## 5570960, Barrier-to-autointegration factor-like protein in Aedes aegypti

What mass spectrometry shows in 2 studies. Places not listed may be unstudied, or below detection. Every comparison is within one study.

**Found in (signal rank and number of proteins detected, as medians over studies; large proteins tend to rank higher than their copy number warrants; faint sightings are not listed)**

Aag-2 cells [#360 of 1400 (1 study)]
Aag-2 cells (Aedes aegypti with Chikungunya virus) [#470 of 1300 (1 study)]
midgut [#890 of 2900 (1 study)]